# rplX – Large ribosomal subunit protein uL24 in Escherichia coli

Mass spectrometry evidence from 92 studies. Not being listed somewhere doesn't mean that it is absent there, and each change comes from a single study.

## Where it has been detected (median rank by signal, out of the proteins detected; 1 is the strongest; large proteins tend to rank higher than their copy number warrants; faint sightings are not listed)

- cultured cells (Escherichia coli with Escherichia virus T7) [rank 39 of 2700 (1 study)]
- cultured cells (Escherichia coli with Escherichia phage hildybeyeler) [rank 44 of 2400 (1 study)]
- cultured cells (Escherichia coli with Eggerthella lenta) [rank 59 of 1300 (1 study)]
- biofilm [rank 83 of 2100 (2 studies, 23 to 140)]
- cultured cells [rank 82 of 1600 (72 studies, middle half 46 to 150)]
- cultured cells (Escherichia coli with Piromyces finnis) [rank 100 of 1600 (1 study)]
- adhered cells [rank 110 of 1000 (1 study)]
- bdelloplasts (Escherichia coli with Bdellovibrio bacteriovorus) [rank 180 of 670 (1 study)]
- SNU-C5 cells (Homo sapiens with Escherichia coli) [rank 4000 of 9100 (1 study)]

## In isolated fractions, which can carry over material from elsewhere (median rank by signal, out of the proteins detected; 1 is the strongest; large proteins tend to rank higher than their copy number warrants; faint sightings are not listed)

- cultured cells, 50S ribosomal subunits [rank 13 of 560 (1 study)]
- cultured cells, 50S ribosomal particles [rank 17 of 860 (1 study)]
- cultured cells, 40S particles [rank 29 of 1000 (1 study)]
- cultured cells, biomineralized gold nanoparticles [rank 14 of 230 (1 study)]
- cultured cells, soluble high molecular weight fraction [rank 46 of 1800 (1 study)]
- cultured cells, ribosomes [rank 28 of 460 (2 studies, 20 to 35)]
- cultured cells, soluble fraction [rank 62 of 2100 (1 study)]
- cultured cells, insoluble fraction [rank 80 of 1900 (3 studies, 29 to 84)]
- cultured cells, 30S ribosomal particles [rank 92 of 1000 (1 study)]
- cultured cells, OOPS interphase [rank 96 of 1100 (1 study)]
- cultured cells, 20S particles [rank 120 of 1100 (1 study)]
- cultured cells, Tris-soluble fraction [rank 100 of 830 (1 study)]
- cultured cells, Tris/Triton X-100-soluble fraction [rank 120 of 820 (1 study)]
- cultured cells, Tris/SDS-soluble fraction [rank 110 of 650 (1 study)]
- cultured cells, membrane vesicles, gradient fraction 2 [rank 140 of 760 (1 study)]
- colony biofilm, outer membrane and extracellular matrix [rank 130 of 610 (1 study)]
- cultured cells, extracellular vesicles [rank 150 of 750 (1 study)]
- cultured cells, membranes [rank 260 of 1600 (2 studies, 130 to 380)]
- cultured cells, membrane vesicles, gradient fraction 10 [rank 220 of 1100 (1 study)]
- cultured cells, membrane vesicles, gradient fraction 11 [rank 310 of 1900 (1 study)]
- cultured cells, inclusion bodies [rank 270 of 1100 (1 study)]
- cultured cells, membrane vesicles [rank 310 of 1500 (1 study)]
- cultured cells, protein aggregates [rank 440 of 2400 (1 study)]
- cultured cells, membrane vesicles, gradient fraction 8 [rank 420 of 2000 (1 study)]
- cultured cells, membrane vesicles, gradient fraction 7 [rank 460 of 2000 (1 study)]
- cultured cells, membrane vesicles, gradient fraction 3 [rank 440 of 1600 (1 study)]
- cultured cells, membrane vesicles, gradient fraction 6 [rank 560 of 2000 (1 study)]
- cultured cells, membrane vesicles, gradient fraction 5 [rank 590 of 2000 (1 study)]

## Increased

- Escherichia coli ATCC 25922 cells grown in LB to early stationary phase | corramycin (0.125x MIC) vs DMSO | 1.8× (n=4)
- cultured Escherichia coli K-12 MG1655 cells grown in LB broth | lyophilized vs flash-frozen cell pellets before bead-beating | 2.6× (n=5)
- human SNU-C5 colorectal cancer cells | EPEC-0 infection (2 h) vs uninfected | 8.3× (n=2)
- human SNU-C5 colorectal cancer cells | EPEC-1 TirAA infection (2 h) vs uninfected | 45× (n=2)

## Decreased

- Escherichia coli W3110 Δrha cells carrying a rhamnose-inducible expression vector, grown in LB | periplasmic hGH production (DsbA signal peptide) vs empty vector | 1.6× (n=3)
- 20S particles from sucrose gradients of Escherichia coli K-12 cells vs 30S ribosomal particles from sucrose gradients of Escherichia coli K-12 cells | 20S particles vs 30S particles, both in rneΔMTS strain | 4.2× (n=3)
- OOPS interphase (protein-RNA adducts) from UV-cross-linked Escherichia coli K-12 DH5α cells grown in M9LB medium | early stationary phase vs exponential phase | 1.5× (n=3)
- Escherichia coli K-12 MG1655 cultures | 5x rnpA49 amplification vs rnpA49 parent, both at 40 C | 1.3× (n=2)
- engineered formatotrophic Escherichia coli K4 strains carrying the mevalonate pathway plasmid | K4M* strain vs K4e parental strain, during mevalonate production | 1.6× (n=4)
- engineered formatotrophic Escherichia coli K4 strains carrying the mevalonate pathway plasmid | evolved K4Me1 vs K4e parental strain, during mevalonate production | 1.5× (n=4)
- engineered formatotrophic Escherichia coli K4 strains carrying the mevalonate pathway plasmid | evolved K4Me2 vs K4e parental strain, during mevalonate production | 1.9× (n=4)
- engineered formatotrophic Escherichia coli K4 strains | K4M* strain vs K4e parental strain | 2× (n=3); this study has 2 more such comparisons
- Escherichia coli BLR(DE3) cells grown in Luria Bertani broth | stationary phase (22 h) vs exponential phase (3 h) | 5.8× (n=5)

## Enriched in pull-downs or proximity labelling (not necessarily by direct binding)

- soluble lysate of Escherichia coli on Ni-NTA columns | Resc4 pull-down vs column without bait | 13× (n=2)
- pull-downs from Escherichia coli MG1655 lysate with immobilized DXPS-ABP 1 adducts | DXPS-ABP 1 adduct pull-down vs biotin control | 3.2× (n=3, technical repeats)

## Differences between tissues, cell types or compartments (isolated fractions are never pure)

- Escherichia coli K-12 MG1655 cells grown in LB to early stationary phase | Tris/Triton X-100-soluble fraction vs Tris-soluble fraction | 1.9× higher (n=3)
- Escherichia coli cultured cells | outer membrane vesicles vs parent whole bacteria | 1.8× lower (n=3)